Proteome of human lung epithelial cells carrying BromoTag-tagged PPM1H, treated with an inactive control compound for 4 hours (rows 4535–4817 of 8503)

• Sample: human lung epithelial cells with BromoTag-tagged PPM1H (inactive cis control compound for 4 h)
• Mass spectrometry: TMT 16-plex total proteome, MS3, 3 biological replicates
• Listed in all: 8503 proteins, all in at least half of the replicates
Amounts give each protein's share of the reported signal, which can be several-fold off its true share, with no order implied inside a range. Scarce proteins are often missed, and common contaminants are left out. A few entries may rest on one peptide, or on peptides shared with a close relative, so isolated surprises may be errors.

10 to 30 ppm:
Mth938 domain-containing protein (AAMDC) [Q9H7C9]; Acyl-CoA dehydrogenase family member 10 (ACAD10) [Q6JQN1]; Long-chain-fatty-acid--CoA ligase 5 (ACSL5) [Q9ULC5]; Beta-adducin (ADD2) [P35612]; Adhesion G-protein coupled receptor G1 (ADGRG1) [Q9Y653]; Adhesion G protein-coupled receptor L2 (ADGRL2) [O95490]; AF4/FMR2 family member 4 (AFF4) [Q9UHB7]; Adenosylhomocysteinase 3 (AHCYL2) [Q96HN2]; AKT-interacting protein (AKTIP) [Q9H8T0]; Delta-1-pyrroline-5-carboxylate dehydrogenase, mitochondrial (ALDH4A1) [P30038]; Anaphase-promoting complex subunit 10 (ANAPC10) [Q9UM13]; Anaphase-promoting complex subunit 5 (ANAPC5) [Q9UJX4]; Ankyrin repeat domain-containing protein 17 (ANKRD17) [O75179]; Amyloid beta precursor like protein 2 (APLP2) [Q06481]; Rho guanine nucleotide exchange factor 28 (ARHGEF28) [Q8N1W1]; E3 ubiquitin-protein ligase ARIH2 (ARIH2) [O95376]; Histone chaperone ASF1A (ASF1A) [Q9Y294]; Probable bifunctional dTTP/UTP pyrophosphatase/methyltransferase protein (ASMTL) [O95671]; Ubiquitin-like protein ATG12 (ATG12) [O94817]; Autophagy-related protein 2 homolog B (ATG2B) [Q96BY7]; V-type proton ATPase 116 kDa subunit a 2 (ATP6V0A2) [Q9Y487]; V-type proton ATPase subunit F (ATP6V1F) [Q16864]; Copper-transporting ATPase 1 (ATP7A) [Q04656]; Probable phospholipid-transporting ATPase IIA (ATP9A) [O75110]; Aurora kinase B (AURKB) [Q96GD4]; BAG family molecular chaperone regulator 4 (BAG4) [O95429]; BAG family molecular chaperone regulator 5 (BAG5) [Q9UL15]; Bcl-2-like protein 1 (BCL2L1) [Q07817]; B-cell CLL/lymphoma 9-like protein (BCL9L) [Q86UU0]; Protein bicaudal C homolog 1 (BICC1) [Q9H694].
Biogenesis of lysosome-related organelles complex 1 subunit 3 (BLOC1S3) [Q6QNY0]; Bridge-like lipid transfer protein family member 3A (BLTP3A) [Q6BDS2]; Nuclear nucleic acid-binding protein C1D (C1D) [Q13901]; Glycoprotein-N-acetylgalactosamine 3-beta-galactosyltransferase 1 (C1GALT1) [Q9NS00]; UPF0688 protein C1orf174 (C1orf174) [Q8IYL3]; Complement C4-A (C4A) [P0C0L4]; Cell adhesion molecule 1 (CADM1) [Q9BY67]; Calcium/calmodulin-dependent protein kinase kinase 2 (CAMKK2) [Q96RR4]; Calpain-7 (CAPN7) [Q9Y6W3]; E3 ubiquitin-protein ligase Hakai (CBLL1) [Q75N03]; Centrosomal protein CCDC61 (CCDC61) [Q9Y6R9]; Coiled-coil domain-containing protein 90B, mitochondrial (CCDC90B) [Q9GZT6]; Cyclin-A2 (CCNA2) [P20248]; Cyclin-T1 (CCNT1) [O60563]; Cell cycle progression protein 1 (CCPG1) [Q9ULG6]; Cell division control protein 45 homolog (CDC45) [O75419]; Cyclin-dependent kinase 4 inhibitor C (CDKN2C) [P42773]; Histone H3-like centromeric protein A (CENPA) [P49450]; Centromere protein F (CENPF) [P49454]; Centromere protein H (CENPH) [Q9H3R5]; Glutathione-specific gamma-glutamylcyclotransferase 2 (CHAC2) [Q8WUX2]; Chromatin assembly factor 1 subunit B (CHAF1B) [Q13112]; Rab proteins geranylgeranyltransferase component A 1 (CHM) [P24386]; Charged multivesicular body protein 4c (CHMP4C) [Q96CF2]; Charged multivesicular body protein 6 (CHMP6) [Q96FZ7]; H(+)/Cl(-) exchange transporter 7 (CLCN7) [P51798]; Tetranectin (CLEC3B) [P05452]; Metal transporter CNNM3 (CNNM3) [Q8NE01]; CCR4-NOT transcription complex subunit 11 (CNOT11) [Q9UKZ1]; CCR4-NOT transcription complex subunit 7 (CNOT7) [Q9UIV1].
Cytochrome c oxidase assembly factor 1 homolog (COA1) [Q9GZY4]; Cytochrome c oxidase assembly factor 4 homolog, mitochondrial (COA4) [Q9NYJ1]; Atypical kinase COQ8A, mitochondrial (COQ8A) [Q8NI60]; Cytochrome c oxidase assembly protein COX11, mitochondrial (COX11) [Q9Y6N1]; Cytochrome c oxidase assembly protein COX19 (COX19) [Q49B96]; Chondroitin sulfate N-acetylgalactosaminyltransferase 1 (CSGALNACT1) [Q8TDX6]; DCN1-like protein 3 (DCUN1D3) [Q8IWE4]; Probable ATP-dependent RNA helicase DDX49 (DDX49) [Q9Y6V7]; Polyprenol dehydrogenase (DHRSX) [Q8N5I4]; Disks large homolog 5 (DLG5) [Q8TDM6]; Distal membrane-arm assembly complex protein 2 (DMAC2) [Q9NW81]; DnaJ homolog subfamily B member 6 (DNAJB6) [O75190]; DnaJ homolog subfamily C member 1 (DNAJC1) [Q96KC8]; Dipeptidyl peptidase 8 (DPP8) [Q6V1X1]; Segment polarity protein dishevelled homolog DVL-2 (DVL2) [O14641]; Dual specificity tyrosine-phosphorylation-regulated kinase 1A (DYRK1A) [Q13627]; Elongin-A (ELOA) [Q14241]; Endonuclease domain-containing 1 protein (ENDOD1) [O94919]; Beta-enolase (ENO3) [P13929]; Protein 4.1 (EPB41) [P11171]; Band 4.1-like protein 5 (EPB41L5) [Q9HCM4]; Epidermal growth factor receptor kinase substrate 8-like protein 3 (EPS8L3) [Q8TE67]; DNA excision repair protein ERCC-5 (ERCC5) [P28715]; Envoplakin (EVPL) [Q92817]; Constitutive coactivator of PPAR-gamma-like protein 2 (FAM120C) [Q9NX05]; Protocadherin Fat 1 (FAT1) [Q14517]; Filamin-binding LIM protein 1 (FBLIM1) [Q8WUP2]; FHF complex subunit HOOK interacting protein 2A (FHIP2A) [Q5W0V3]; Formin-binding protein 4 (FNBP4) [Q8N3X1]; Fibronectin type-III domain-containing protein 3A (FNDC3A) [Q9Y2H6].
Fucose-1-phosphate guanylyltransferase (FPGT) [O14772]; 40S small subunit processome assembly factor 1 (FSAF1) [Q8NDD1]; Frizzled-2 (FZD2) [Q14332]; Glutamyl-tRNA(Gln) amidotransferase subunit C, mitochondrial (GATC) [O43716]; Guanine deaminase (GDA) [Q9Y2T3]; Glycerophosphodiester phosphodiesterase 1 (GDE1) [Q9NZC3]; mRNA export factor GLE1 (GLE1) [Q53GS7]; Glutaredoxin-2, mitochondrial (GLRX2) [Q9NS18]; Guanine nucleotide-binding protein subunit beta-4 (GNB4) [Q9HAV0]; Glucosamine-6-phosphate deaminase 2 (GNPDA2) [Q8TDQ7]; GPALPP motifs-containing protein 1 (GPALPP1) [Q8IXQ4]; Growth factor receptor-bound protein 7 (GRB7) [Q14451]; Transcription initiation factor IIA subunit 1 (GTF2A1) [P52655]; HAUS augmin-like complex subunit 5 (HAUS5) [O94927]; Histone deacetylase 3 (HDAC3) [O15379]; Homocysteine-responsive endoplasmic reticulum-resident ubiquitin-like domain member 1 protein (HERPUD1) [Q15011]; Hepatocyte growth factor activator serine protease (HGFAC) [Q04756]; HIG1 domain family member 1A, mitochondrial (HIGD1A) [Q9Y241]; BLOC-2 complex member HPS3 (HPS3) [Q969F9]; Heparan sulfate 2-O-sulfotransferase 1 (HS2ST1) [Q7LGA3]; (3R)-3-hydroxyacyl-CoA dehydrogenase (HSD17B8) [Q92506]; Serine protease HTRA2, mitochondrial (HTRA2) [O43464]; Huntingtin (HTT) [P42858]; Alpha-L-iduronidase (IDUA) [P35475]; Insulin-like growth factor-binding protein 3 (IGFBP3) [P17936]; Alpha-internexin (INA) [Q16352]; Inositol polyphosphate 1-phosphatase (INPP1) [P49441]; Integrator complex subunit 11 (INTS11) [Q5TA45]; Integrator complex subunit 2 (INTS2) [Q9H0H0]; Integrator complex subunit 9 (INTS9) [Q9NV88].
Insulin receptor substrate 1 (IRS1) [P35568]; Interferon-stimulated gene 20 kDa protein (ISG20) [Q96AZ6]; Integrin alpha-1 (ITGA1) [P56199]; Voltage-gated potassium channel subunit beta-2 (KCNAB2) [Q13303]; Uncharacterized protein KIAA2013 (KIAA2013) [Q8IYS2]; Kinesin-like protein KIF2C (KIF2C) [Q99661]; GTPase KRas (KRAS) [P01116]; Dolichyl-diphosphooligosaccharide--protein glycosyltransferase subunit KCP2 (KRTCAP2) [Q8N6L1]; Kinase suppressor of Ras 1 (KSR1) [Q8IVT5]; Low-density lipoprotein receptor (LDLR) [P01130]; Galectin-related protein (LGALSL) [Q3ZCW2]; Serine/threonine-protein kinase LMTK2 (LMTK2) [Q8IWU2]; Lon protease homolog 2, peroxisomal (LONP2) [Q86WA8]; Prolow-density lipoprotein receptor-related protein 1 (LRP1) [Q07954]; LYR motif-containing protein 4 (LYRM4) [Q9HD34]; MAP kinase-activating death domain protein (MADD) [Q8WXG6]; Microtubule-associated protein 1 light chain 3 beta 2 (MAP1LC3B2) [A6NCE7]; Mitogen-activated protein kinase kinase kinase 7 (MAP3K7) [O43318]; Mitogen-activated protein kinase kinase kinase kinase 5 (MAP4K5) [Q9Y4K4]; Germinal-center associated nuclear protein (MCM3AP) [O60318]; Mediator of RNA polymerase II transcription subunit 25 (MED25) [Q71SY5]; Mediator of RNA polymerase II transcription subunit 27 (MED27) [Q6P2C8]; Menin (MEN1) [O00255]; tRNA N(3)-cytidine methyltransferase METTL2B (METTL2B) [Q6P1Q9]; Alpha-1,3-mannosyl-glycoprotein 4-beta-N-acetylglucosaminyltransferase B (MGAT4B) [Q9UQ53]; Monoglyceride lipase (MGLL) [Q99685]; Mesoderm induction early response protein 1 (MIER1) [Q8N108]; Molybdopterin synthase catalytic subunit (MOCS2) [O96007]; Large ribosomal subunit protein mL51 (MRPL51) [Q4U2R6]; Myotubularin-related protein 12 (MTMR12) [Q9C0I1].
Phosphatidylinositol-3,5-bisphosphate 3-phosphatase MTMR2 (MTMR2) [Q13614]; c-Myc-binding protein (MYCBP) [Q99417]; Myogenesis-regulating glycosidase (MYORG) [Q6NSJ0]; Alpha-N-acetylglucosaminidase (NAGLU) [P54802]; Condensin-2 complex subunit G2 (NCAPG2) [Q86XI2]; Nuclear receptor coactivator 3 (NCOA3) [Q9Y6Q9]; Kinetochore protein NDC80 homolog (NDC80) [O14777]; Nuclear distribution protein nudE homolog 1 (NDE1) [Q9NXR1]; Neurofibromin (NF1) [P21359]; Nuclear factor related to kappa-B-binding protein (NFRKB) [Q6P4R8]; Non-homologous end-joining factor 1 (NHEJ1) [Q9H9Q4]; NOP protein chaperone 1 (NOPCHAP1) [Q8N5I9]; COUP transcription factor 2 (NR2F2) [P24468]; Nuclear receptor-binding factor 2 (NRBF2) [Q96F24]; Nurim (NRM) [Q8IXM6]; Neuropilin-2 (NRP2) [O60462]; E3 SUMO-protein ligase NSE2 (NSMCE2) [Q96MF7]; 7-methylguanosine phosphate-specific 5'-nucleotidase (NT5C3B) [Q969T7]; Diphosphoinositol polyphosphate phosphohydrolase 1 (NUDT3) [O95989]; Nucleoporin NUP42 (NUP42) [O15504]; Nucleoredoxin (NXN) [Q6DKJ4]; OTU domain-containing protein 5 (OTUD5) [Q96G74]; Serine/threonine-protein kinase PAK 1 (PAK1) [Q13153]; Partitioning defective 6 homolog beta (PARD6B) [Q9BYG5]; InaD-like protein (PATJ) [Q8NI35]; Phenazine biosynthesis-like domain-containing protein (PBLD) [P30039]; Pterin-4-alpha-carbinolamine dehydratase 2 (PCBD2) [Q9H0N5]; Protein-L-isoaspartate O-methyltransferase domain-containing protein 1 (PCMTD1) [Q96MG8]; High affinity cAMP-specific and IBMX-insensitive 3',5'-cyclic phosphodiesterase 8A (PDE8A) [O60658]; PDZ and LIM domain protein 2 (PDLIM2) [Q96JY6].
Chronophin (PDXP) [Q96GD0]; Peroxisomal ATPase PEX1 (PEX1) [O43933]; Phosphatase and actin regulator 2 (PHACTR2) [O75167]; PHD finger protein 14 (PHF14) [O94880]; PHD finger protein 3 (PHF3) [Q92576]; Phosphatidylinositol 3-kinase catalytic subunit type 3 (PIK3C3) [Q8NEB9]; Phosphoinositide 3-kinase regulatory subunit 4 (PIK3R4) [Q99570]; PIN2/TERF1-interacting telomerase inhibitor 1 (PINX1) [Q96BK5]; Urokinase-type plasminogen activator (PLAU) [P00749]; Phospholipase D1 (PLD1) [Q13393]; Mismatch repair endonuclease PMS2 (PMS2) [P54278]; DNA polymerase epsilon subunit 4 (POLE4) [Q9NR33]; DNA-directed RNA polymerase II subunit RPB11-a (POLR2J) [P52435]; DNA-directed RNA polymerase III subunit RPC3 (POLR3C) [Q9BUI4]; Protection of telomeres protein 1 (POT1) [Q9NUX5]; POTE ankyrin domain family member I (POTEI) [P0CG38]; Neurabin-1 (PPP1R9A) [Q9ULJ8]; Serine/threonine-protein phosphatase 2A 55 kDa regulatory subunit B delta isoform (PPP2R2D) [Q66LE6]; 5'-AMP-activated protein kinase subunit beta-1 (PRKAB1) [Q9Y478]; Serine/threonine-protein kinase D1 (PRKD1) [Q15139]; PRKR-interacting protein 1 (PRKRIP1) [Q9H875]; Proline and serine-rich protein 2 (PROSER2) [Q86WR7]; Prostaglandin reductase 3 (PTGR3) [Q8N4Q0]; Phosphatidylglycerophosphatase and protein-tyrosine phosphatase 1 (PTPMT1) [Q8WUK0]; Pseudouridine-5'-phosphatase (PUDP) [Q08623]; Pseudouridylate synthase PUS7L (PUS7L) [Q9H0K6]; Rab11 family-interacting protein 1 (RAB11FIP1) [Q6WKZ4]; Retinoic acid-induced protein 1 (RAI1) [Q7Z5J4]; Ral GTPase-activating protein subunit alpha-2 (RALGAPA2) [Q2PPJ7]; RanBP-type and C3HC4-type zinc finger-containing protein 1 (RBCK1) [Q9BYM8].
RNA-binding protein 7 (RBM7) [Q9Y580]; DNA-binding protein REPIN1 (REPIN1) [Q9BWE0]; RalBP1-associated Eps domain-containing protein 1 (REPS1) [Q96D71]; RNA exonuclease 4 (REXO4) [Q9GZR2]; RanBP2-like and GRIP domain-containing protein 3 (RGPD3) [A6NKT7]; RAD50-interacting protein 1 (RINT1) [Q6NUQ1]; Ribonuclease H2 subunit C (RNASEH2C) [Q8TDP1]; E3 ubiquitin-protein ligase RNF123 (RNF123) [Q5XPI4]; RNA polymerase II-associated protein 1 (RPAP1) [Q9BWH6]; Secernin-3 (SCRN3) [Q0VDG4]; Protein SDA1 homolog (SDAD1) [Q9NVU7]; Selenoprotein S (SELENOS) [Q9BQE4]; Serine incorporator 1 (SERINC1) [Q9NRX5]; Sphingosine-1-phosphate phosphatase 1 (SGPP1) [Q9BX95]; Nucleotide exchange factor SIL1 (SIL1) [Q9H173]; Signal-induced proliferation-associated 1-like protein 3 (SIPA1L3) [O60292]; NAD-dependent protein deacetylase sirtuin-1 (SIRT1) [Q96EB6]; NAD-dependent protein deacylase sirtuin-5, mitochondrial (SIRT5) [Q9NXA8]; Monocarboxylate transporter 2 (SLC16A7) [O60669]; Sodium-dependent multivitamin transporter (SLC5A6) [Q9Y289]; Synaptosomal-associated protein 25 (SNAP25) [P60880]; Sorting nexin-15 (SNX15) [Q9NRS6]; Msx2-interacting protein (SPEN) [Q96T58]; Protein SPT2 homolog (SPTY2D1) [Q68D10]; Microtubule nucleation factor SSNA1 (SSNA1) [O43805]; Serine/threonine-protein kinase 11-interacting protein (STK11IP) [Q8N1F8]; Serine/threonine-protein kinase 32C (STK32C) [Q86UX6]; Synaptotagmin-1 (SYT1) [P21579]; Transforming acidic coiled-coil-containing protein 3 (TACC3) [Q9Y6A5]; Transcription initiation factor TFIID subunit 10 (TAF10) [Q12962].
TRAF family member-associated NF-kappa-B activator (TANK) [Q92844]; Tapasin (TAPBP) [O15533]; Threonine synthase-like 1 (THNSL1) [Q8IYQ7]; TLC domain-containing protein 1 (TLCD1) [Q96CP7]; TLE family member 5 (TLE5) [Q08117]; Transmembrane and coiled-coil domains protein 1 (TMCC1) [O94876]; Protein TMED8 (TMED8) [Q6PL24]; Transmembrane protein 179B (TMEM179B) [Q7Z7N9]; Transmembrane and ubiquitin-like domain-containing protein 1 (TMUB1) [Q9BVT8]; Thioredoxin-related transmembrane protein 4 (TMX4) [Q9H1E5]; Tumor necrosis factor alpha-induced protein 8 (TNFAIP8) [O95379]; DNA topoisomerase 3-beta-1 (TOP3B) [O95985]; Torsin-1B (TOR1B) [O14657]; TNF receptor-associated factor 2 (TRAF2) [Q12933]; TRAF-type zinc finger domain-containing protein 1 (TRAFD1) [O14545]; Trafficking protein particle complex subunit 11 (TRAPPC11) [Q7Z392]; Trafficking protein particle complex subunit 12 (TRAPPC12) [Q8WVT3]; Trafficking protein particle complex subunit 13 (TRAPPC13) [A5PLN9]; Trafficking protein particle complex subunit 6B (TRAPPC6B) [Q86SZ2]; Trafficking protein particle complex subunit 8 (TRAPPC8) [Q9Y2L5]; Tripartite motif-containing protein 5 (TRIM5) [Q9C035]; tRNA-splicing endonuclease subunit Sen15 (TSEN15) [Q8WW01]; Gamma-tubulin complex component 5 (TUBGCP5) [Q96RT8]; tRNA wybutosine-synthesizing protein 5 (TYW5) [A2RUC4]; NEDD8-conjugating enzyme UBE2F (UBE2F) [Q969M7]; Ubiquitin conjugation factor E4 B (UBE4B) [O95155]; UBX domain-containing protein 2B (UBXN2B) [Q14CS0]; Ufm1-specific protease 2 (UFSP2) [Q9NUQ7]; E3 ubiquitin-protein ligase UHRF2 (UHRF2) [Q96PU4]; Serine/threonine-protein kinase ULK3 (ULK3) [Q6PHR2].
Protein unc-93 homolog B1 (UNC93B1) [Q9H1C4]; Upstream stimulatory factor 2 (USF2) [Q15853]; Ubiquitin carboxyl-terminal hydrolase 22 (USP22) [Q9UPT9]; Deubiquitinating protein VCPIP1 (VCPIP1) [Q96JH7]; Vacuolar protein sorting-associated protein 11 homolog (VPS11) [Q9H270]; Vacuolar protein sorting-associated protein 41 homolog (VPS41) [P49754]; Serine/threonine-protein kinase VRK2 (VRK2) [Q86Y07]; WD repeat-containing protein 41 (WDR41) [Q9HAD4]; YTH domain-containing family protein 1 (YTHDF1) [Q9BYJ9]; AN1-type zinc finger protein 1 (ZFAND1) [Q8TCF1]; Zinc finger MYM-type protein 3 (ZMYM3) [Q14202]; Zinc finger protein 512 (ZNF512) [Q96ME7]; Box C/D snoRNA protein 1 (ZNHIT6) [Q9NWK9].